I79_004174 (YTH domain-containing family protein), Cricetulus griseus

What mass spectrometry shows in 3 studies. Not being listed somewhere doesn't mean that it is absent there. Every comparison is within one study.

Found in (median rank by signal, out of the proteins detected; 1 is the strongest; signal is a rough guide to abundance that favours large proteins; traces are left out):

CHO-K1GS cells | #1200 of 4700 (1 study)
CHO-K1 cells | #2100 of 4200 (2 studies, 1600 to 2500)

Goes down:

non-antibody-producing CHO-K1GS cells grown in shake-flask culture | stationary phase (168 h) vs exponential growth phase (96 h) | 1.8-fold (n=4)